## M0VKS2 (Ribosomal_L7Ae domain-containing protein), Hordeum vulgare

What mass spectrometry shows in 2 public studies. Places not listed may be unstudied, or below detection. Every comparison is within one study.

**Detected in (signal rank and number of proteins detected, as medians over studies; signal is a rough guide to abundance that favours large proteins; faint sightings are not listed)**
- root tip — #130 of 3900 (1 study)
- root — #250 of 1900 (1 study)
- shoot — #270 of 1800 (1 study)

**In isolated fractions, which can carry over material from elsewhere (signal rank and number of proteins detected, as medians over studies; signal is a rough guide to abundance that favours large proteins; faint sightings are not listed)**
- root tip, chromosome-depleted fraction — #75 of 4200 (1 study)
- root tip, chromosomes — #150 of 3400 (1 study)